## PLD3 (Phospholipase D family member 3), Chlorocebus sabaeus

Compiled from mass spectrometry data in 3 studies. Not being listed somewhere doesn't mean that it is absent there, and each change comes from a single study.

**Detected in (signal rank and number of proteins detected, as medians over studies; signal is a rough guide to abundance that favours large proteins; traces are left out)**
COS-7 cells	rank 570 of 7900 (1 study)
Vero E6 cells	rank 2500 of 5100 (2 studies, 970 to 4000)

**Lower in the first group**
SARS-CoV-2 infection (24 h) vs mock — Vero E6 African green monkey kidney cells — 1.6x (n=3)